APM1 (Apm1p) in Candida albicans

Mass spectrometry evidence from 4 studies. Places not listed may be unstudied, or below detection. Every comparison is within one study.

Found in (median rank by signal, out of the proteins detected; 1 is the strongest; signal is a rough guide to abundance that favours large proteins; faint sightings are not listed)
- cultured cells; rank 1200 of 3600 (3 studies, 1200 to 1700)
- bone marrow-derived macrophages (Mus musculus with Candida albicans); rank 4000 of 9300 (1 study)

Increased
- Spider medium vs YNB minimal medium — Candida albicans SC5314 cells — 3.1x (n=4)